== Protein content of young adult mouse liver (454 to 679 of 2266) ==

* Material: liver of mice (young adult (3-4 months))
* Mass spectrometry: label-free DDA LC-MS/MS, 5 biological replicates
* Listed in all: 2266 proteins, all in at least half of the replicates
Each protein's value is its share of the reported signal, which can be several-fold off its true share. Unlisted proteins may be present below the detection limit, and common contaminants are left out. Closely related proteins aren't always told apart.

454. Mtch2 (Mitochondrial carrier homolog 2)	480 ppm
455. Hnrnph2 (Heterogeneous nuclear ribonucleoprotein H2)	480 ppm
456. Coq9 (Ubiquinone biosynthesis protein COQ9, mitochondrial)	480 ppm
457. Psma5 (Proteasome subunit alpha type-5)	480 ppm
458. Ppm1a (Protein phosphatase 1A)	470 ppm
459. Pck1 (Phosphoenolpyruvate carboxykinase, cytosolic [GTP])	470 ppm
460. H1-2 (Histone H1.2)	470 ppm
461. Acsm5 (Acyl-coenzyme A synthetase ACSM5, mitochondrial)	470 ppm
462. Slc25a20 (Mitochondrial carnitine/acylcarnitine carrier protein)	470 ppm
463. Rps6 (Small ribosomal subunit protein eS6)	470 ppm
464. Asgr1 (Asialoglycoprotein receptor 1)	470 ppm
465. Bsg (Basigin)	470 ppm
466. Pzp (Pregnancy zone protein)	470 ppm
467. Ugt2b36 (UDP-glucuronosyltransferase)	470 ppm
468. Tpp1 (Tripeptidyl-peptidase 1)	470 ppm
469. Cbr1 (Carbonyl reductase [NADPH] 1)	460 ppm
470. Sephs2 (Selenide, water dikinase 2)	460 ppm
471. Gamt (Guanidinoacetate N-methyltransferase)	460 ppm
472. Pnp (Purine nucleoside phosphorylase)	460 ppm
473. Sptan1 (Spectrin alpha chain, non-erythrocytic 1)	460 ppm
474. Sdhb (Succinate dehydrogenase [ubiquinone] iron-sulfur subunit, mitochondrial)	460 ppm
475. Fgg (Fibrinogen gamma chain)	460 ppm
476. C3 (Complement C3)	460 ppm
477. Fmo1 (Flavin-containing monooxygenase 1)	450 ppm
478. Iah1 (Isoamyl acetate-hydrolyzing esterase 1 homolog)	450 ppm
479. Gcat (2-amino-3-ketobutyrate coenzyme A ligase, mitochondrial)	450 ppm
480. Ybx1 (Y-box-binding protein 1)	450 ppm
481. Hsd17b13 (17-beta-hydroxysteroid dehydrogenase 13)	450 ppm
482. Atp1a1 (Sodium/potassium-transporting ATPase subunit alpha-1)	450 ppm
483. Acad8 (Isobutyryl-CoA dehydrogenase, mitochondrial)	450 ppm
484. Ethe1 (Persulfide dioxygenase ETHE1, mitochondrial)	450 ppm
485. Dhrs1 (Dehydrogenase/reductase SDR family member 1)	450 ppm
486. Akr1c19 (Aldo-keto reductase family 1, member C19)	450 ppm
487. Lman1 (Protein ERGIC-53)	440 ppm
488. Ndufa3 (NADH dehydrogenase [ubiquinone] 1 alpha subcomplex subunit 3)	440 ppm
489. Cndp2 (Cytosolic non-specific dipeptidase)	440 ppm
490. Hdlbp (Vigilin)	440 ppm
491. Xdh (Xanthine dehydrogenase/oxidase)	440 ppm
492. Lgals9 (Galectin-9)	440 ppm
493. Tpm3 (Tropomyosin alpha-3 chain)	430 ppm
494. Eif5a (Eukaryotic translation initiation factor 5A-1)	430 ppm
495. Mtarc1 (Mitochondrial amidoxime-reducing component 1)	430 ppm
496. Hsd17b12 (Very-long-chain 3-oxoacyl-CoA reductase)	430 ppm
497. Ganab (Neutral alpha-glucosidase AB)	430 ppm
498. Fkbp1a (Peptidyl-prolyl cis-trans isomerase FKBP1A)	430 ppm
499. Pdha1 (Pyruvate dehydrogenase E1 component subunit alpha, somatic form, mitochondrial)	430 ppm
500. Vars1 (Valine--tRNA ligase)	430 ppm
501. Hsd17b11 (Estradiol 17-beta-dehydrogenase 11)	430 ppm
502. Cpt2 (Carnitine O-palmitoyltransferase 2, mitochondrial)	430 ppm
503. Eef1d (Elongation factor 1-delta)	420 ppm
504. Acss2 (Acetyl-coenzyme A synthetase, cytoplasmic)	420 ppm
505. Tmed10 (Transmembrane emp24 domain-containing protein 10)	420 ppm
506. Got1 (Aspartate aminotransferase, cytoplasmic)	420 ppm
507. Dlat (Dihydrolipoyllysine-residue acetyltransferase component of pyruvate dehydrogenase complex, mitochondrial)	420 ppm
508. Ahsg (Alpha-2-HS-glycoprotein)	420 ppm
509. Rpl10/Rpl10l (Large ribosomal subunit protein uL16)	420 ppm
510. Rpl6 (Large ribosomal subunit protein eL6)	410 ppm
511. Amacr (Alpha-methylacyl-CoA racemase)	410 ppm
512. Cpox (Oxygen-dependent coproporphyrinogen-III oxidase, mitochondrial)	410 ppm
513. Arpc1b (Actin-related protein 2/3 complex subunit 1B)	410 ppm
514. Dhtkd1 (2-oxoadipate dehydrogenase complex component E1)	410 ppm
515. Sec61a1 (Protein transport protein Sec61 subunit alpha isoform 1)	410 ppm
516. Eif2s1 (Eukaryotic translation initiation factor 2 subunit 1)	410 ppm
517. Pdhb (Pyruvate dehydrogenase E1 component subunit beta, mitochondrial)	410 ppm
518. Psme1 (Proteasome activator complex subunit 1)	410 ppm
519. Ogdh (2-oxoglutarate dehydrogenase complex component E1)	410 ppm
520. Ech1 (Delta(3,5)-Delta(2,4)-dienoyl-CoA isomerase, mitochondrial)	410 ppm
521. Rpl27 (Large ribosomal subunit protein eL27)	410 ppm
522. Ndufv1 (NADH dehydrogenase [ubiquinone] flavoprotein 1, mitochondrial)	400 ppm
523. Tubb2a (Tubulin beta-2A chain)	400 ppm
524. Ptbp1 (Polypyrimidine tract-binding protein 1)	400 ppm
525. Slc25a15 (Mitochondrial ornithine transporter 1)	400 ppm
526. Mtarc2 (Mitochondrial amidoxime reducing component 2)	400 ppm
527. Lrrc59 (Leucine-rich repeat-containing protein 59)	400 ppm
528. Tmsb4x (Thymosin beta-4)	400 ppm
529. Nnt (NAD(P) transhydrogenase, mitochondrial)	400 ppm
530. Slc2a2 (Solute carrier family 2, facilitated glucose transporter member 2)	400 ppm
531. Mtnd4 (NADH-ubiquinone oxidoreductase chain 4)	400 ppm
532. Taldo1 (Transaldolase)	390 ppm
533. Rab1b (Ras-related protein Rab-1B)	390 ppm
534. Rangap1 (Ran GTPase-activating protein 1)	390 ppm
535. Dlst (Dihydrolipoyllysine-residue succinyltransferase component of 2-oxoglutarate dehydrogenase complex, mitochondrial)	390 ppm
536. Manf (Mesencephalic astrocyte-derived neurotrophic factor)	390 ppm
537. Timm13 (Mitochondrial import inner membrane translocase subunit Tim13)	390 ppm
538. Ddah1 (N(G),N(G)-dimethylarginine dimethylaminohydrolase 1)	390 ppm
539. Coasy (Bifunctional coenzyme A synthase)	390 ppm
540. Aifm1 (Apoptosis-inducing factor 1, mitochondrial)	380 ppm
541. Ndufs1 (NADH-ubiquinone oxidoreductase 75 kDa subunit, mitochondrial)	380 ppm
542. Kmo (Kynurenine 3-monooxygenase)	380 ppm
543. Idh2 (Isocitrate dehydrogenase [NADP], mitochondrial)	380 ppm
544. Sult1a1 (Sulfotransferase)	380 ppm
545. Erp44 (Endoplasmic reticulum resident protein 44)	380 ppm
546. Tmt1a (Methyltransferase like 7A1)	380 ppm
547. Cers2 (Ceramide synthase 2)	380 ppm
548. Cyp4a14 (Cytochrome P450 4A14)	380 ppm
549. Actr3 (Actin-related protein 3)	380 ppm
550. Letm1 (Mitochondrial proton/calcium exchanger protein)	370 ppm
551. Sec14l4 (SEC14-like protein 4)	370 ppm
552. Ccs (Copper chaperone for superoxide dismutase)	370 ppm
553. Atp5mk (ATP synthase F(0) complex subunit k, mitochondrial)	370 ppm
554. Acadsb (Short/branched chain specific acyl-CoA dehydrogenase, mitochondrial)	370 ppm
555. Canx (Calnexin)	370 ppm
556. Btf3l4 (Transcription factor BTF3 homolog 4)	370 ppm
557. Rpl38 (Large ribosomal subunit protein eL38)	370 ppm
558. Pipox (Peroxisomal sarcosine oxidase)	370 ppm
559. Hsp90aa1 (Heat shock protein HSP 90-alpha)	370 ppm
560. Gnpnat1 (Glucosamine 6-phosphate N-acetyltransferase)	370 ppm
561. Ndufa10 (NADH dehydrogenase [ubiquinone] 1 alpha subcomplex subunit 10, mitochondrial)	360 ppm
562. Apool (MICOS complex subunit Mic27)	360 ppm
563. Rps17 (Small ribosomal subunit protein eS17)	360 ppm
564. Pm20d1 (N-fatty-acyl-amino acid synthase/hydrolase PM20D1)	360 ppm
565. Cct2 (T-complex protein 1 subunit beta)	360 ppm
566. Akr1c12 (Aldo-keto reductase a)	360 ppm
567. Acy3 (N-acyl-aromatic-L-amino acid amidohydrolase (carboxylate-forming))	360 ppm
568. Tecr (Very-long-chain enoyl-CoA reductase)	360 ppm
569. Man2b1 (Lysosomal alpha-mannosidase)	360 ppm
570. Psme2 (Proteasome activator complex subunit 2)	360 ppm
571. Reep6 (Receptor expression-enhancing protein 6)	360 ppm
572. Cyp2a5/Cyp2a4 (Cytochrome P450 2A5)	360 ppm
573. Gfer (FAD-linked sulfhydryl oxidase ALR)	360 ppm
574. Cdc42 (Cell division control protein 42 homolog)	350 ppm
575. Anpep (Aminopeptidase N)	350 ppm
576. Immt (MICOS complex subunit Mic60)	350 ppm
577. Psma2 (Proteasome subunit alpha type-2)	350 ppm
578. Rps5 (Small ribosomal subunit protein uS7)	350 ppm
579. Echdc3 (Enoyl-CoA hydratase domain-containing protein 3, mitochondrial)	350 ppm
580. Dcxr (L-xylulose reductase)	350 ppm
581. Hsd3b3/Hsd3b6 (3 beta-hydroxysteroid dehydrogenase/Delta 5-->4-isomerase type 3)	350 ppm
582. Tpmt (Thiopurine S-methyltransferase)	350 ppm
583. Myh9 (Myosin-9)	340 ppm
584. Psmb6 (Proteasome subunit beta type-6)	340 ppm
585. Prdx2 (Peroxiredoxin-2)	340 ppm
586. Hibadh (3-hydroxyisobutyrate dehydrogenase, mitochondrial)	340 ppm
587. Fga (Fibrinogen alpha chain)	340 ppm
588. Psma3 (Proteasome subunit alpha type-3)	340 ppm
589. Anxa5 (Annexin A5)	340 ppm
590. Rdx (Radixin)	340 ppm
591. Psmb7 (Proteasome subunit beta type-7)	340 ppm
592. Pgls (6-phosphogluconolactonase)	340 ppm
593. Lhpp (Phospholysine phosphohistidine inorganic pyrophosphate phosphatase)	340 ppm
594. Cyp2a12 (Cytochrome P450 2A12)	340 ppm
595. Slc25a1 (Tricarboxylate transport protein, mitochondrial)	340 ppm
596. Cmpk1 (UMP-CMP kinase)	340 ppm
597. Ttpa (Alpha-tocopherol transfer protein)	330 ppm
598. Mup3 (Major urinary protein 3)	330 ppm
599. Cyp2c37 (Cytochrome P450 2C37)	330 ppm
600. Gphn (Gephyrin)	330 ppm
601. Acot1 (Acyl-coenzyme A thioesterase 1)	330 ppm
602. St13 (Hsc70-interacting protein)	330 ppm
603. Naprt (Nicotinate phosphoribosyltransferase)	330 ppm
604. Sult1d1 (Sulfotransferase 1 family member D1)	330 ppm
605. Ppp2r1a (Serine/threonine-protein phosphatase 2A 65 kDa regulatory subunit A alpha isoform)	320 ppm
606. Phyhd1 (Phytanoyl-CoA dioxygenase domain-containing protein 1)	320 ppm
607. Psmd13 (26S proteasome non-ATPase regulatory subunit 13)	320 ppm
608. Tars1 (Threonine--tRNA ligase 1, cytoplasmic)	320 ppm
609. Macroh2a1 (Core histone macro-H2A.1)	320 ppm
610. Hsd3b7 (3 beta-hydroxysteroid dehydrogenase type 7)	320 ppm
611. Acbd5 (Acyl-CoA-binding domain-containing protein 5)	320 ppm
612. Rpl19 (Large ribosomal subunit protein eL19)	320 ppm
613. Uqcrq (Cytochrome b-c1 complex subunit 8)	320 ppm
614. Prodh (Proline dehydrogenase 1, mitochondrial)	320 ppm
615. Cyp2j5 (Cytochrome P450 2J5)	320 ppm
616. Adhfe1 (Hydroxyacid-oxoacid transhydrogenase, mitochondrial)	320 ppm
617. Gdi2 (Rab GDP dissociation inhibitor beta)	320 ppm
618. Gldc (Glycine dehydrogenase (decarboxylating), mitochondrial)	320 ppm
619. Gsto1 (Glutathione S-transferase omega-1)	310 ppm
620. Rps14 (Small ribosomal subunit protein uS11)	310 ppm
621. Ctsh (Pro-cathepsin H)	310 ppm
622. Ndufs2 (NADH dehydrogenase [ubiquinone] iron-sulfur protein 2, mitochondrial)	310 ppm
623. Kynu (Kynureninase)	310 ppm
624. Cdv3 (Protein CDV3)	310 ppm
625. Fggy (FGGY carbohydrate kinase domain-containing protein)	310 ppm
626. Slirp (SRA stem-loop-interacting RNA-binding protein, mitochondrial)	310 ppm
627. Ak4 (Adenylate kinase 4, mitochondrial)	310 ppm
628. Ugt3a2 (UDP-glucuronosyltransferase 3A2)	310 ppm
629. Rnh1 (Ribonuclease inhibitor)	310 ppm
630. Psma6 (Proteasome subunit alpha type-6)	310 ppm
631. Rpl37a (Large ribosomal subunit protein eL43)	310 ppm
632. Plpbp (Pyridoxal phosphate homeostasis protein)	310 ppm
633. Vcl (Vinculin)	310 ppm
634. Uqcr10 (Cytochrome b-c1 complex subunit 9)	310 ppm
635. Cct6a (T-complex protein 1 subunit zeta)	300 ppm
636. Hspa4 (Heat shock 70 kDa protein 4)	300 ppm
637. Trap1 (Heat shock protein 75 kDa, mitochondrial)	300 ppm
638. Crot (Peroxisomal carnitine O-octanoyltransferase)	300 ppm
639. Txnrd2 (Thioredoxin reductase 2, mitochondrial)	300 ppm
640. Tmed2 (Transmembrane emp24 domain-containing protein 2)	300 ppm
641. Decr2 (Peroxisomal 2,4-dienoyl-CoA reductase [(3E)-enoyl-CoA-producing])	300 ppm
642. Txnrd1 (Thioredoxin reductase 1, cytoplasmic)	300 ppm
643. Nqo2 (Ribosyldihydronicotinamide dehydrogenase [quinone])	300 ppm
644. Aldh16a1 (Aldehyde dehydrogenase family 16 member A1)	300 ppm
645. Fkbp2 (Peptidyl-prolyl cis-trans isomerase FKBP2)	300 ppm
646. Dpp4 (Dipeptidyl peptidase 4)	300 ppm
647. Hyou1 (Hypoxia up-regulated protein 1)	300 ppm
648. Ube2l3 (Ubiquitin-conjugating enzyme E2 L3)	290 ppm
649. Grpel1 (GrpE protein homolog 1, mitochondrial)	290 ppm
650. Hao1 (2-Hydroxyacid oxidase 1)	290 ppm
651. Hnrnpf (Heterogeneous nuclear ribonucleoprotein F)	290 ppm
652. Tardbp (TAR DNA-binding protein 43)	290 ppm
653. Galm (Galactose mutarotase)	290 ppm
654. Tmem30a (Cell cycle control protein 50A)	290 ppm
655. Sec31a (Protein transport protein Sec31A)	290 ppm
656. Glod4 (Glyoxalase domain-containing protein 4)	290 ppm
657. Cyp3a13 (Cytochrome P450 3A13)	290 ppm
658. Ugt1a6b (UDP-glucuronosyltransferase)	290 ppm
659. Mpc2 (Mitochondrial pyruvate carrier 2)	290 ppm
660. Arhgdia (Rho GDP-dissociation inhibitor 1)	290 ppm
661. Pter (N-acetyltaurine hydrolase)	290 ppm
662. Entpd5 (Ectonucleoside triphosphate diphosphohydrolase 5)	290 ppm
663. Rpl11 (Large ribosomal subunit protein uL5)	290 ppm
664. Hdgf (Hepatoma-derived growth factor)	290 ppm
665. Mccc2 (Methylcrotonoyl-CoA carboxylase beta chain, mitochondrial)	280 ppm
666. Pnpo (Pyridoxine-5'-phosphate oxidase)	280 ppm
667. Rps25 (Small ribosomal subunit protein eS25)	280 ppm
668. Atp1b1 (Sodium/potassium-transporting ATPase subunit beta-1)	280 ppm
669. Tpt1 (Translationally-controlled tumor protein)	280 ppm
670. Rps18 (Small ribosomal subunit protein uS13)	280 ppm
671. Gstt2 (Glutathione S-transferase theta-2)	280 ppm
672. Rps15a (Small ribosomal subunit protein uS8)	280 ppm
673. Uba1 (Ubiquitin-like modifier-activating enzyme 1)	280 ppm
674. Aldh5a1 (Succinate-semialdehyde dehydrogenase, mitochondrial)	280 ppm
675. Acaca (Acetyl-CoA carboxylase 1)	280 ppm
676. Rps16 (Small ribosomal subunit protein uS9)	280 ppm
677. Rps24 (Small ribosomal subunit protein eS24)	280 ppm
678. Ncl (Nucleolin)	280 ppm
679. Sfxn1 (Sideroflexin-1)	280 ppm